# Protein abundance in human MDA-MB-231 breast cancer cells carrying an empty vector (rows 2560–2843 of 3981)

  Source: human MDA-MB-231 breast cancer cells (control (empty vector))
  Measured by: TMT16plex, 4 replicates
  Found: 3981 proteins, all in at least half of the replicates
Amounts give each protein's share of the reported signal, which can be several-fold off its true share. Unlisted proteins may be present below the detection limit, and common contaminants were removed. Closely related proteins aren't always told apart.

SLC25A4: 20 ppm; OSBPL3: 20 ppm; NDUFA10: 20 ppm; MRPS16: 20 ppm; HGH1: 20 ppm; CDCP1: 20 ppm; UXT: 20 ppm; SACS: 20 ppm; BTF3L4: 20 ppm; GNAI3: 20 ppm.
ECD: 20 ppm; UBE4A: 20 ppm; PPP1R9B: 20 ppm; ARF1: 20 ppm; COG2: 20 ppm; MTX1: 20 ppm; ARMC8: 20 ppm; PARD3: 20 ppm; ARFGAP2: 20 ppm; ATP6V1F: 20 ppm.
MBD3: 20 ppm; LIG3: 20 ppm; MOB4: 20 ppm; SRPK2: 20 ppm; CHTOP: 20 ppm; EMC3: 20 ppm; COASY: 20 ppm; KRI1: 20 ppm; STAMBPL1: 20 ppm; DCTN4: 20 ppm.
CAMK2G: 20 ppm; C17orf75: 19 ppm; POLR1G: 19 ppm; USP19: 19 ppm; THADA: 19 ppm; PSMB8: 19 ppm; TP53BP1: 19 ppm; DNPH1: 19 ppm; MRE11: 19 ppm; DDX52: 19 ppm.
MRPL45: 19 ppm; REXO4: 19 ppm; MAP2K4: 19 ppm; RPRD1A: 19 ppm; RBMS2: 19 ppm; DHX8: 19 ppm; GATD3: 19 ppm; MMTAG2: 19 ppm; GCSH: 19 ppm; POLR1D: 19 ppm.
IKBKG: 19 ppm; APIP: 19 ppm; NUBP2: 19 ppm; MED24: 19 ppm; ZNF593: 19 ppm; HP1BP3: 19 ppm; GSDMD: 19 ppm; ATP5F1E: 19 ppm; PSMG3: 19 ppm; LAMTOR2: 19 ppm.
BCL7B: 19 ppm; TOP2B: 19 ppm; HERC5: 19 ppm; SCFD2: 19 ppm; UBQLN4: 19 ppm; SNUPN: 19 ppm; SUPV3L1: 19 ppm; RPS6KA1: 19 ppm; ATP5ME: 19 ppm; UBE2T: 19 ppm.
RBBP9: 18 ppm; STK26: 18 ppm; YTHDC1: 18 ppm; METTL3: 18 ppm; FCHO2: 18 ppm; INPPL1: 18 ppm; EZH2: 18 ppm; ATP6V0D1: 18 ppm; GAPVD1: 18 ppm; MSI2: 18 ppm.
OTUD4: 18 ppm; GNL1: 18 ppm; SS18: 18 ppm; GCDH: 18 ppm; USP4: 18 ppm; VPS16: 18 ppm; NFIC: 18 ppm; IMP3: 18 ppm; PCYT2: 18 ppm; DHX38: 18 ppm.
PROCR: 18 ppm; PIR: 18 ppm; LRRC40: 18 ppm; CDC123: 18 ppm; GET4: 18 ppm; WASL: 18 ppm; FMR1: 18 ppm; MZT2B: 18 ppm; AFG3L2: 18 ppm; ANKRD28: 18 ppm.
CLPTM1: 18 ppm; UBASH3B: 18 ppm; QKI: 18 ppm; ZC3H4: 18 ppm; ADD1: 18 ppm; NEK7: 18 ppm; ADH1C: 18 ppm; HEATR6: 18 ppm; RPP25: 18 ppm; LACTB: 18 ppm.
RPAIN: 18 ppm; STX7: 18 ppm; ENOSF1: 17 ppm; PLBD2: 17 ppm; PM20D2: 17 ppm; COMMD1: 17 ppm; METTL2B: 17 ppm; WTAP: 17 ppm; TGFB1I1: 17 ppm; GOLGA2: 17 ppm.
HMGN5: 17 ppm; CUSTOS: 17 ppm; RBL1: 17 ppm; TBC1D15: 17 ppm; KTI12: 17 ppm; OPTN: 17 ppm; RBM34: 17 ppm; CDKN2AIP: 17 ppm; PTER: 17 ppm; GOPC: 17 ppm.
SCCPDH: 17 ppm; GCLC: 17 ppm; SMG8: 17 ppm; COX20: 17 ppm; NHERF2: 17 ppm; CASP4: 17 ppm; NUMB: 17 ppm; GPX8: 17 ppm; CPSF4: 17 ppm; STUB1: 17 ppm.
ERLIN2: 17 ppm; CGGBP1: 17 ppm; HMG20A: 17 ppm; XPO4: 17 ppm; OSBPL10: 17 ppm; DDRGK1: 17 ppm; SLC7A1: 17 ppm; RNF126: 17 ppm; WDR74: 17 ppm; NHEJ1: 17 ppm.
GTF3C5: 17 ppm; FKBP9: 17 ppm; COA6: 17 ppm; THOC1: 17 ppm; KCMF1: 17 ppm; RP9: 17 ppm; ZC3H11A: 17 ppm; WDR89: 17 ppm; DDI2: 17 ppm; CCZ1: 16 ppm.
GPATCH8: 16 ppm; BRD9: 16 ppm; MTIF2: 16 ppm; SMARCD2: 16 ppm; LARS2: 16 ppm; LIN7C: 16 ppm; GALNT2: 16 ppm; TELO2: 16 ppm; RAB13: 16 ppm; MED4: 16 ppm.
TJAP1: 16 ppm; CCNL1: 16 ppm; LAMTOR5: 16 ppm; SPC25: 16 ppm; KIF2A: 16 ppm; GADD45GIP1: 16 ppm; DPM1: 16 ppm; MOCS2: 16 ppm; NME7: 16 ppm; OSGEP: 16 ppm.
NBDY: 16 ppm; SEMA7A: 16 ppm; PGP: 16 ppm; THOC7: 16 ppm; GBA1: 16 ppm; SH3GLB2: 16 ppm; ADO: 16 ppm; POMP: 16 ppm; AAK1: 16 ppm; H2AC18: 16 ppm.
SLC7A11: 16 ppm; BCS1L: 16 ppm; KDELR1: 16 ppm; MRPS30: 16 ppm; TACC1: 16 ppm; EXOC5: 16 ppm; PPP1R18: 16 ppm; KDM3B: 16 ppm; BRD4: 16 ppm; GTF2B: 16 ppm.
MRPL9: 16 ppm; KNSTRN: 16 ppm; MAP3K20: 15 ppm; ARL8B: 15 ppm; ELP5: 15 ppm; LRBA: 15 ppm; URM1: 15 ppm; GATD1: 15 ppm; ADPGK: 15 ppm; GLA: 15 ppm.
PPHLN1: 15 ppm; NOPCHAP1: 15 ppm; OCIAD1: 15 ppm; URB1: 15 ppm; GTF2A2: 15 ppm; GTF2H3: 15 ppm; SLC25A10: 15 ppm; ACTR8: 15 ppm; ANKRD17: 15 ppm; SMAD5: 15 ppm.
MAPK8: 15 ppm; CKS2: 15 ppm; CDK4: 15 ppm; PANK2: 15 ppm; SAR1B: 15 ppm; WASHC2A: 15 ppm; TBC1D9B: 15 ppm; SLC30A1: 15 ppm; TTC38: 15 ppm; PHLDB2: 15 ppm.
APPL1: 15 ppm; TSSC4: 15 ppm; POLR2D: 15 ppm; ACAD8: 15 ppm; DHCR24: 15 ppm; HMGCL: 15 ppm; SNX1: 15 ppm; POR: 15 ppm; HSPA1L: 15 ppm; CNOT3: 15 ppm.
ZC3H7A: 15 ppm; PDCD10: 15 ppm; UPP1: 15 ppm; UBE2A: 15 ppm; MTR: 15 ppm; MAGT1: 15 ppm; HSPA13: 15 ppm; LRWD1: 15 ppm; MED17: 15 ppm; LNPEP: 15 ppm.
IDH2: 14 ppm; CNOT7: 14 ppm; MTOR: 14 ppm; VPS18: 14 ppm; INTS3: 14 ppm; SMYD3: 14 ppm; PPIC: 14 ppm; DDX49: 14 ppm; IAH1: 14 ppm; ZC3HC1: 14 ppm.
ISY1: 14 ppm; FBXO7: 14 ppm; PCID2: 14 ppm; ASPSCR1: 14 ppm; TPBG: 14 ppm; CUX1: 14 ppm; ANO10: 14 ppm; SCYL2: 14 ppm; GYS1: 14 ppm; BACC1: 14 ppm.
WDR46: 14 ppm; GBP1: 14 ppm; EMC8: 14 ppm; IFRD2: 14 ppm; CTNNA2: 14 ppm; CTNNB1: 14 ppm; AASS: 14 ppm; ZFP91: 14 ppm; TRIM26: 14 ppm; IRF3: 14 ppm.
DAXX: 14 ppm; SDF2L1: 14 ppm; FDFT1: 14 ppm; FIS1: 14 ppm.